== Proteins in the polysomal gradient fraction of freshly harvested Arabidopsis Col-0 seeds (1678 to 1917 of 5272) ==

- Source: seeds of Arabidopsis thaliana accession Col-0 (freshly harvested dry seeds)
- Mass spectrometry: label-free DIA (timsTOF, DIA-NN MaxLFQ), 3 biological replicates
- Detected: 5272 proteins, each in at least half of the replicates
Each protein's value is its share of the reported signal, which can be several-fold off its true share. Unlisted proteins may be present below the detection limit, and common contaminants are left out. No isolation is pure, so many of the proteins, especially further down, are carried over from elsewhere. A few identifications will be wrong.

HON4 (At3g18035) [Q9LSK7]: 69 ppm; ERDJ2A (DnaJ protein ERDJ2A) [Q0WT48]: 69 ppm; ECH2 (Enoyl-CoA hydratase 2, peroxisomal) [Q8VYI3]: 69 ppm; GSH2 (Glutathione synthetase, chloroplastic) [P46416]: 69 ppm; NOP56 (Nucleolar protein 56) [Q9SGT7]: 69 ppm; PMM (Phosphomannomutase) [O80840]: 69 ppm; RPE (Ribulose-5-phosphate-3-epimerase, chloroplastic) [Q9SAU2]: 69 ppm; KIN11 (SNF1-related protein kinase catalytic subunit alpha KIN11) [P92958]: 69 ppm; TIC214 (Protein TIC 214) [P56785]: 69 ppm; PUX1 (Plant UBX domain-containing protein 1) [Q9LK22]: 69 ppm; QUA2 (Probable pectin methyltransferase QUA2) [Q9C9Q8]: 69 ppm; At4g02360 (T14P8.17) [O81297]: 69 ppm; AAE2 (Isovalerate--CoA ligase AAE2) [Q9SEY5]: 69 ppm; FTSZ1 (Cell division protein FtsZ homolog 1, chloroplastic) [Q42545]: 69 ppm; At1g52780 (RING-type E3 ubiquitin transferase) [F4IEK8]: 69 ppm.
TIF3C1 (Eukaryotic translation initiation factor 3 subunit C) [O49160]: 69 ppm; NET3A (Protein NETWORKED 3A) [Q66GR8]: 69 ppm; RANBP1A (Ran-binding protein 1 homolog a) [Q9LMK7]: 68 ppm; PDIL1-3 (Protein disulfide isomerase-like 1-3) [Q8VX13]: 68 ppm; AMPD (AMP deaminase) [O80452]: 68 ppm; At3g26770 (Alcohol dehydrogenase-like protein) [Q9LW34]: 68 ppm; MTHFR1 (Methylenetetrahydrofolate reductase (NADH) 1) [Q9SE60]: 68 ppm; PAE3 (Pectin acetylesterase 3) [O80731]: 68 ppm; VAC14 (Protein VAC14 homolog) [Q9ZU97]: 68 ppm; BCE2 (Lipoamide acyltransferase component of branched-chain alpha-keto acid dehydrogenase complex, mitochondrial) [Q9M7Z1]: 68 ppm; SAL1 (3'(2'),5'-bisphosphate nucleotidase 1) [Q42546]: 68 ppm; HSK (Homoserine kinase) [Q8L7R2]: 68 ppm; CJD1 (Protein CHLOROPLAST J-LIKE DOMAIN 1, chloroplastic) [Q93WG3]: 68 ppm; G6PD5 (Glucose-6-phosphate 1-dehydrogenase 5, cytoplasmic) [Q9LK23]: 68 ppm; CBF5 (H/ACA ribonucleoprotein complex subunit 4) [Q9LD90]: 68 ppm.
NUP1 (Nuclear pore complex protein NUP1) [Q9CAF4]: 68 ppm; ACBP2 (Acyl-CoA-binding domain-containing protein 2) [Q9STP8]: 68 ppm; NAA10 (N-terminal acetyltransferase A complex catalytic subunit NAA10) [Q9FKI4]: 68 ppm; PAB4 (Polyadenylate-binding protein 4) [O22173]: 68 ppm; At5g15220 (AT5g15220/F8M21_110) [Q94AC6]: 67 ppm; At1g64065 (Late embryogenesis abundant protein At1g64065) [Q6DST1]: 67 ppm; APE1 (Acclimation of photosynthesis to environment) [A0A219HZL6]: 67 ppm; GMII (Alpha-mannosidase 2) [Q9LFR0]: 67 ppm; UXS2 (UDP-glucuronic acid decarboxylase 2) [Q9LZI2]: 67 ppm, found in 2 of 3; At1g27090 (Glycine-rich protein) [Q9LFX8]: 67 ppm; At3g62120 (Proline--tRNA ligase, cytoplasmic) [Q9M1R2]: 67 ppm; AP1M2 (AP-1 complex subunit mu-2) [O22715]: 67 ppm; MCTP6 (Multiple C2 domain and transmembrane region protein 6) [Q9SKA3]: 67 ppm; ADK1 (Adenylate kinase 4) [O82514]: 67 ppm; At1g71691 (GDSL esterase/lipase At1g71691) [Q9SF78]: 67 ppm.
CARA (Carbamoyl phosphate synthase small chain, chloroplastic) [Q9LVW7]: 67 ppm; At4g23620 (Ribosomal protein L25/Gln-tRNA synthetase, anti-codon-binding domain-containing protein) [F4JPA3]: 67 ppm; RPS4B/RPS4A (Small ribosomal subunit protein eS4y) [P49204]: 67 ppm; At5g07360 (Amidase family protein) [F4K6N3]: 67 ppm; CDC48E/CDC48D (Cell division control protein 48 homolog E) [Q9LZF6]: 67 ppm; KJC1 (ADP-glucose pyrophosphorylase family protein) [Q9C9P3]: 67 ppm; At1g16860 (Uncharacterized membrane protein At1g16860) [Q9FZ45]: 67 ppm; At2g37230 (Large ribosomal subunit protein mL102 (rPPR5)) [Q9ZUU3]: 67 ppm; CYCLASE1 (Cyclase-like protein 1) [Q93V74]: 67 ppm; FRO1 (NADH dehydrogenase [ubiquinone] iron-sulfur protein 4, mitochondrial) [Q9FJW4]: 66 ppm; ALDH3H1 (Aldehyde dehydrogenase family 3 member H1) [Q70DU8]: 66 ppm; TRS130 (Trafficking protein particle complex II-specific subunit 130 homolog) [F4K0C4]: 66 ppm; BGLU25 (Probable inactive beta-glucosidase 25) [O82772]: 66 ppm; psbB (Photosystem II CP47 reaction center protein) [P56777]: 66 ppm; PETs (Polyprotein of EF-Ts, chloroplastic) [Q9SZD6]: 66 ppm.
UPL2 (E3 ubiquitin-protein ligase UPL2) [Q8H0T4]: 66 ppm; NRS/ER (Bifunctional dTDP-4-dehydrorhamnose 3,5-epimerase/dTDP-4-dehydrorhamnose reductase) [Q9LQ04]: 66 ppm; At5g44380 (Berberine bridge enzyme-like 24) [Q9FKV0]: 66 ppm; UEV1D (Ubiquitin-conjugating enzyme E2 variant 1D) [Q9SVD7]: 66 ppm; TYRAAT2 (Arogenate dehydrogenase 2, chloroplastic) [Q9LMR3]: 66 ppm; At3g25160 (At3g25160) [Q5PNU5]: 66 ppm; RABE1A/RABE1C/RABE1E (Ras-related protein RABE1a) [O24466]: 66 ppm, found in 2 of 3; FTSHI5 (Probable inactive ATP-dependent zinc metalloprotease FTSHI 5, chloroplastic) [F4J3N2]: 66 ppm; CYC1-1 (Cytochrome c1 1, heme protein, mitochondrial) [Q9LK29]: 66 ppm; At4g32920 (Glycine-rich protein) [F4JV81]: 66 ppm; At1g52510 (Alpha/beta-Hydrolases superfamily protein) [Q8VZ57]: 66 ppm; ALDH2C4 (Aldehyde dehydrogenase family 2 member C4) [Q56YU0]: 66 ppm; At5g64816 (Uncharacterized protein At5g64816) [Q8L8Q8]: 66 ppm; SCPL29 (Serine carboxypeptidase-like 29) [Q949Q7]: 66 ppm; ABCB29 (ABC transporter B family member 29, chloroplastic) [Q9LZB8]: 66 ppm.
AAE15 (Long-chain-fatty-acid--[acyl-carrier-protein] ligase AEE15, chloroplastic) [Q8W471]: 66 ppm; PSB33 (Rieske (2Fe-2S) domain-containing protein) [Q9C9I7]: 66 ppm; HISN4 (Imidazole glycerol phosphate synthase hisHF, chloroplastic) [Q9SZ30]: 66 ppm; GDI1 (Guanosine nucleotide diphosphate dissociation inhibitor 1) [Q96254]: 66 ppm; COV1 (Protein CONTINUOUS VASCULAR RING 1) [F4IUE7]: 66 ppm; MDB19.5 (Alpha/beta-Hydrolases superfamily protein) [Q94JY3]: 65 ppm; At5g48480 (Uncharacterized protein At5g48480) [Q9LV66]: 65 ppm; STY17 (Serine/threonine-protein kinase STY17) [Q8RWL6]: 65 ppm; MRSA2 (Peptide methionine sulfoxide reductase A2) [Q9LY15]: 65 ppm; HSP23.6 (23.6 kDa heat shock protein, mitochondrial) [Q96331]: 65 ppm; HGL1 (Heteroglycan glucosidase 1) [A0A1I9LTS6]: 65 ppm; NDPK2 (Nucleoside diphosphate kinase II, chloroplastic) [O64903]: 65 ppm; XPO1B (Protein EXPORTIN 1B) [F4IZR5]: 65 ppm; MAMYB (Transcription factor MAMYB) [Q9ASQ2]: 65 ppm; S-ACP-DES1 (Stearoyl-[acyl-carrier-protein] 9-desaturase 1, chloroplastic) [Q9LF04]: 65 ppm.
PSBP1 (Oxygen-evolving enhancer protein 2-1, chloroplastic) [Q42029]: 65 ppm; TOM9-2 (Mitochondrial import receptor subunit TOM9-2) [Q9FNC9]: 65 ppm; MPA24.10 (2-oxoglutarate dehydrogenase, mitochondrial) [Q9FLH2]: 65 ppm; GC1 (Golgin candidate 1) [Q8S8N9]: 64 ppm; PIP1.4 (Probable aquaporin PIP1-4) [Q39196]: 64 ppm, found in 2 of 3; ATEH1 (soluble epoxide hydrolase) [Q9M9W5]: 64 ppm; At3g19340 (Aminopeptidase (DUF3754)) [Q8RWC3]: 64 ppm; TENA_E (Bifunctional TENA-E protein) [Q9ASY9]: 64 ppm; SDH2-2/SDH2-1 (Succinate dehydrogenase [ubiquinone] iron-sulfur subunit 2, mitochondrial) [Q8LB02]: 64 ppm, found in 2 of 3; PIP (Proline iminopeptidase) [P93732]: 64 ppm; At1g62060 (UPF0540 protein At1g62060) [O04573]: 64 ppm; At1g50920 (Nucleolar GTP-binding protein 1) [Q9C6I8]: 64 ppm; At1g11905 (Endoplasmic reticulum transmembrane protein) [Q8L702]: 64 ppm; EIF4G (Eukaryotic translation initiation factor 4G) [Q76E23]: 64 ppm; At5g56730 (Zinc protease PQQL-like) [Q9FJT9]: 64 ppm.
APP1 (Aminopeptidase P1) [F4JQH3]: 64 ppm; EMB1027 (Arginine--tRNA ligase, chloroplastic/mitochondrial) [O23247]: 64 ppm; At1g22280 (Probable protein phosphatase 2C 9) [Q9LME4]: 64 ppm; RNS2 (Ribonuclease 2) [P42814]: 64 ppm; RPL34C (Large ribosomal subunit protein eL34x) [Q9LJW6]: 64 ppm; At2g32600 (At2g32600/T26B15.16) [O80897]: 63 ppm; NTR2 (Thioredoxin reductase 2) [Q39242]: 63 ppm; At1g04830 (Ypt/Rab-GAP domain of gyp1p superfamily protein) [F4I5T4]: 63 ppm; Y14 (RNA-binding protein Y14) [F4I9J7]: 63 ppm, found in 2 of 3; CXE12 (Probable carboxylesterase 12) [Q9SMN0]: 63 ppm; CWINV1 (Beta-fructofuranosidase, insoluble isoenzyme CWINV1) [Q43866]: 63 ppm; RPL10 (Large ribosomal subunit protein uL10c) [Q9FY50]: 63 ppm; CYP51G1 (Sterol 14-demethylase) [Q9SAA9]: 63 ppm, found in 2 of 3; IMP1B (Mitochondrial ATP-independent inner membrane protease subunit 2) [Q84VZ6]: 63 ppm; SMT3 (24-methylenesterol C-methyltransferase 3) [Q94JS4]: 63 ppm.
F13G24.260 (Furry) [Q9SD78]: 63 ppm; RDP1 (Ribosome assembly factor mrt4) [Q94AK8]: 63 ppm; RRF (Ribosome-recycling factor, chloroplastic) [Q9M1X0]: 63 ppm; DRP3B (Dynamin-related protein 3B) [Q8LFT2]: 63 ppm; LETM1 (Mitochondrial proton/calcium exchanger protein) [F4J9G6]: 63 ppm; TUBB7 (Tubulin beta-7 chain) [P29515]: 63 ppm; COX5B-1 (Cytochrome c oxidase subunit 5b-1, mitochondrial) [Q9LW15]: 63 ppm; HDC1 (Zinc finger CCCH domain protein) [Q8RWV9]: 62 ppm; AMC4 (Metacaspase-4) [O64517]: 62 ppm; TWD40-2 (Transducin/WD40 repeat-like superfamily protein) [F4KIH8]: 62 ppm; At3g12390 (Nascent polypeptide-associated complex subunit alpha-like protein 1) [Q9LHG9]: 62 ppm; XXT2/XXT1 (Xyloglucan 6-xylosyltransferase 2) [O22775]: 62 ppm; At5g17010 (D-xylose-proton symporter-like 2) [Q6AWX0]: 62 ppm; SKP1A/SKP1B (SKP1-like protein 1A) [Q39255]: 62 ppm; At1g52360 (Coatomer subunit beta'-2) [Q9C827]: 62 ppm.
At2g39580 (Zinc finger C3H1 domain protein) [A0A1P8B0L2]: 62 ppm, found in 2 of 3; PSRP5 (Large ribosomal subunit protein cL37) [Q9LER7]: 62 ppm; KU80 (ATP-dependent DNA helicase 2 subunit KU80) [Q9FQ09]: 62 ppm; At1g23430 (Peptidase C15, pyroglutamyl peptidase I-like protein) [Q9C5G6]: 62 ppm; RABA4C/RABA4A/RABA4B (Ras-related protein RABA4c) [Q9FE79]: 62 ppm; REIL2 (Cytoplasmic 60S subunit biogenesis factor REI1 homolog 2) [Q9ZQ18]: 62 ppm; At1g09580 (Transmembrane emp24 domain-containing protein p24delta3) [Q6IDL4]: 62 ppm; ATSEC23F (Protein transport protein SEC23) [F4JUM1]: 62 ppm; ACT4 (Actin-4) [P53494]: 62 ppm; SRP-54C (Signal recognition particle subunit SRP54 3) [P49967]: 62 ppm; VAMP712 (Vesicle-associated membrane protein 712) [Q9SIQ9]: 62 ppm; APL2 (Glucose-1-phosphate adenylyltransferase large subunit 2, chloroplastic) [P55230]: 62 ppm; At2g04940 (Phospholipid scramblase) [Q9SI32]: 62 ppm; MEC18.18 (Aha1 domain-containing protein) [Q9LHL7]: 62 ppm; GINT1 (Glucosamine inositolphosphorylceramide transferase 1) [Q84WB7]: 62 ppm.
BPA1 (Binding partner of ACD11 1) [Q9LFD5]: 61 ppm; VAD1 (Protein VASCULAR ASSOCIATED DEATH 1, chloroplastic) [F4HVW5]: 61 ppm; NFD2 (Protein NUCLEAR FUSION DEFECTIVE 2) [Q9FYL8]: 61 ppm; TSB1/TSB2 (Tryptophan synthase beta chain 1, chloroplastic) [P14671]: 61 ppm; DRT102 (DNA damage-repair/toleration protein DRT102) [Q05212]: 61 ppm; ACX3 (Acyl-coenzyme A oxidase 3, peroxisomal) [P0CZ23]: 61 ppm; E1 ALPHA (Pyruvate dehydrogenase E1 component subunit alpha-1, mitochondrial) [P52901]: 61 ppm; APS2 (ATP sulfurylase 2) [Q43870]: 61 ppm; NPSN13 (Novel plant SNARE 13) [Q9LRP1]: 61 ppm; SGR6 (Protein SHOOT GRAVITROPISM 6) [F4IP13]: 61 ppm; STY8 (Serine/threonine-protein kinase STY8) [O22558]: 61 ppm; ERDJ3B (DnaJ protein ERDJ3B) [Q9LZK5]: 61 ppm; At3g18760 (Translation elongation factor EF1B/ribosomal protein S6 family protein) [Q9LSA1]: 61 ppm; UFD1 [A8MQW3]: 61 ppm; OTU1 (At2g28120/F24D13.9) [Q9ZUV4]: 60 ppm, found in 2 of 3.
At1g23750 (F5O8.30 protein) [Q9ZUC0]: 60 ppm; RUB2/RUB1 (Ubiquitin-NEDD8-like protein RUB2) [Q8RUC6]: 60 ppm; SCPL42 (Serine carboxypeptidase-like 42) [Q9FH05]: 60 ppm; PRA1B2 (PRA1 family protein B2) [Q9SIY7]: 60 ppm; DEK4 (DEK domain-containing chromatin-associated protein 4) [F4K4Y5]: 60 ppm; NOP5-2 (Probable nucleolar protein 5-2) [Q9MAB3]: 60 ppm; RPS21C/RPS21B (Small ribosomal subunit protein eS21y) [Q3E902]: 60 ppm, found in 2 of 3; FREE1 (Protein FREE1) [Q9ASS2]: 60 ppm; ZDS1 (Zeta-carotene desaturase, chloroplastic/chromoplastic) [Q38893]: 60 ppm; ASN2 (Asparagine synthetase [glutamine-hydrolyzing] 2) [Q9LV77]: 60 ppm; KING1 (SNF1-related protein kinase regulatory subunit gamma-1) [Q8LBB2]: 60 ppm; TOR (Serine/threonine-protein kinase TOR) [Q9FR53]: 60 ppm; RD2 (Adenine nucleotide alpha hydrolases-like superfamily protein) [Q94II5]: 60 ppm; BIG2 (Brefeldin A-inhibited guanine nucleotide-exchange protein 2) [Q9LZX8]: 60 ppm; OFUT1 (O-fucosyltransferase 1) [Q8W486]: 60 ppm.
STT3A (Dolichyl-diphosphooligosaccharide--protein glycosyltransferase subunit STT3A) [Q93ZY3]: 60 ppm; At5g58410 (E3 ubiquitin-protein ligase listerin) [Q9FGI1]: 60 ppm; PXG4 (Probable peroxygenase 4) [Q9CAB7]: 60 ppm; At1g56660 (F25P12.91 protein) [Q9FXB5]: 60 ppm; At3g27325 (GPI inositol-deacylase) [F4IWG2]: 60 ppm; rps15 (Small ribosomal subunit protein uS15c) [P56805]: 60 ppm; ZIP4 (Zinc transporter 4, chloroplastic) [O04089]: 60 ppm; STR2 (Thiosulfate/3-mercaptopyruvate sulfurtransferase 2) [Q24JL3]: 59 ppm; At3g05280 (Protein YIP) [Q8GWB3]: 59 ppm; At1g74300 (Alpha/beta-Hydrolases superfamily protein) [Q9C915]: 59 ppm; At4g39420 (Spatacsin carboxy-terminus protein) [F4JW20]: 59 ppm; CYB (Transmembrane emp24 domain-containing protein p24delta4) [Q9FVU0]: 59 ppm, found in 2 of 3; GLX2-2 (Hydroxyacylglutathione hydrolase cytoplasmic) [O24496]: 59 ppm; T22P22_200 (At5g11810) [Q9LYF0]: 59 ppm; PRS3 (Ribose-phosphate pyrophosphokinase 3, chloroplastic) [Q93Z66]: 59 ppm.
At1g26690 (Transmembrane emp24 domain-containing protein p24delta9) [Q9LQY3]: 59 ppm; PAD1 (Proteasome subunit alpha type-7-A) [P30186]: 59 ppm, found in 2 of 3; SEC24A (Protein transport protein SEC24 A) [Q9SFU0]: 59 ppm; RPN6 (26S proteasome non-ATPase regulatory subunit 11 homolog) [Q9LP45]: 59 ppm; RGI2 (LRR receptor-like serine/threonine-protein kinase RGI2) [C0LGV1]: 59 ppm; IQD32 (Protein IQ-DOMAIN 32) [Q9FXI5]: 59 ppm; At2g25770 (At2g25770) [O82320]: 59 ppm; TT10 (Laccase-15) [Q84J37]: 59 ppm; REIL1 (Cytoplasmic 60S subunit biogenesis factor REI1 homolog 1) [Q8H1G5]: 59 ppm; UGT72D1 (UDP-glycosyltransferase 72D1) [Q9ZU72]: 59 ppm; ARP7 (Actin-related protein 7) [Q8L4Y5]: 59 ppm; AT4G38500.1 (AT4g38500/F20M13_60) [Q94AV6]: 59 ppm; At4g05400 (At4g05400) [Q9M0V5]: 59 ppm; At4g11040 (Probable protein phosphatase 2C 54) [Q9T010]: 59 ppm; SEC5A (Exocyst complex component SEC5A) [Q8S3U9]: 59 ppm.
CITRX (Thioredoxin-like protein CITRX, chloroplastic) [Q9M7X9]: 58 ppm; SYT5 (Synaptotagmin-5) [Q8L706]: 58 ppm; UGD3 (UDP-glucose 6-dehydrogenase 3) [Q9LF33]: 58 ppm; SBP2 (Selenium-binding protein 2) [Q93WN0]: 58 ppm; At5g34940 (Heparanase-like protein 3) [Q9FZP1]: 58 ppm; PRS5 (Ribose-phosphate pyrophosphokinase 5, chloroplastic) [O64888]: 58 ppm; P4H3 (Probable prolyl 4-hydroxylase 3) [Q9LN20]: 58 ppm; CSN2 (COP9 signalosome complex subunit 2) [Q8W207]: 58 ppm; DDB1A (DNA damage-binding protein 1a) [Q9M0V3]: 58 ppm; At1g65270 (ER membrane protein complex subunit 10) [O80798]: 58 ppm; EIF(ISO)4G1 (Eukaryotic translation initiation factor isoform 4G-1) [Q93ZT6]: 58 ppm; bVPE (Vacuolar-processing enzyme beta-isozyme) [Q39044]: 58 ppm; RANGAP1 (RAN GTPase-activating protein 1) [Q9LE82]: 58 ppm; At1g28540 (At1g28540) [Q9SHP5]: 58 ppm; At3g12180 (Protein cornichon homolog 1) [Q9C7D7]: 58 ppm.
FER4 (Ferritin-4, chloroplastic) [Q9S756]: 58 ppm; XXT5 (Probable xyloglucan 6-xylosyltransferase 5) [Q9CA75]: 58 ppm; CYP71B34 (Cytochrome P450 71B34) [Q9LIP6]: 57 ppm; CYP71B14 (Cytochrome P450 71B14) [P58051]: 57 ppm, found in 2 of 3; At5g11900 (Translation machinery-associated protein 22) [Q8VZK2]: 57 ppm; HOP3 (Hsp70-Hsp90 organizing protein 3) [Q9STH1]: 57 ppm; BAG5 (BAG family molecular chaperone regulator 5, mitochondrial) [O65373]: 57 ppm; CCOAOMT1 (Caffeoyl-CoA O-methyltransferase 1) [O49499]: 57 ppm; PAB2 (Polyadenylate-binding protein 2) [P42731]: 57 ppm; MES6 (Putative methylesterase 6) [F4IMK2]: 57 ppm; ATALBA2 (Alba DNA/RNA-binding protein) [Q944A2]: 57 ppm; At1g31730 (AP-4 complex subunit epsilon) [Q8L7A9]: 57 ppm; LEA26 (At2g44060) [O80576]: 57 ppm; At3g04200 (Germin-like protein subfamily 1 member 6) [Q9M8X6]: 57 ppm; GSNAP (Gamma-soluble NSF attachment protein) [Q9SPE5]: 57 ppm, found in 2 of 3.